**Bos taurus UQCRB Cytochrome b-c1 complex subunit 7**

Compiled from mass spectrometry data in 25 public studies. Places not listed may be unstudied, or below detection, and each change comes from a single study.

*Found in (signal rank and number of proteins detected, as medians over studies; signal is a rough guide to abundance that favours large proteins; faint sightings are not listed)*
  sperm — #210 of 1700 (3 studies, 94 to 240)
  testis — #350 of 4400 (1 study)
  cerebral cortex — #250 of 1200 (1 study)
  endometrial epithelial cells — #390 of 1700 (1 study)
  longissimus thoracis muscle — #240 of 600 (1 study)
  anterior pituitary — #730 of 3800 (1 study)
  skeletal muscle — #370 of 940 (1 study)
  liver — #390 of 720 (1 study)
  8-12 cell embryo — #620 of 1600 (1 study)
  blastocyst — #730 of 2200 (2 studies, 460 to 1000)
  rumen epithelium — #890 of 3000 (1 study)
  embryo — #680 of 1700 (1 study)
  soft palate epithelial cells (Bos taurus with Foot-and-mouth disease virus) — #850 of 2400 (1 study)
  kidney — #1200 of 5200 (1 study)
  corpus luteum — #750 of 1700 (1 study)
  granulosa cells — #1200 of 4100 (1 study)
  4-6 cell embryo — #760 of 1600 (1 study)
  cumulus cells — #870 of 2100 (1 study)
  arcuate nucleus — #1300 of 4300 (1 study)
  milk somatic cells — #820 of 1500 (1 study)
  myoblasts — #1900 of 4800 (1 study)

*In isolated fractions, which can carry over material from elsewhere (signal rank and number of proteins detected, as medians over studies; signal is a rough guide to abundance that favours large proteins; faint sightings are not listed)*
  heart, mitochondria — #1 of 3500 (1 study)
  retinal rod outer segment discs, membranes — #60 of 380 (1 study)
  rod outer segments, membranes — #280 of 2900 (1 study)

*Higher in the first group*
  estrous cycle day 8-12 vs day 5-7 — corpus luteum of German Fleckvieh dairy cows — 1.7-fold (n=8)

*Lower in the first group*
  pregnancy month >7 vs month 1-2 — corpus luteum of German Fleckvieh dairy cows — 1.7-fold (n=8)